## SH3GL3 (SH3 domain containing GRB2 like 3, endophilin A3) in Macaca fascicularis

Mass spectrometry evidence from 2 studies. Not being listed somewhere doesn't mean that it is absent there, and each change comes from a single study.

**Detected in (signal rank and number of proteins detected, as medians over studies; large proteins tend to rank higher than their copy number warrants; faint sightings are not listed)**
- cerebral cortex | rank 720 of 5300 (1 study)
- spinal cord | rank 1600 of 5200 (1 study)

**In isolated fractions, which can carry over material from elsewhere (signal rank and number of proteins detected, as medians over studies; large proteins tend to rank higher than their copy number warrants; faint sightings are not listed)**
- cerebral cortex, synaptosomes | rank 380 of 7900 (1 study)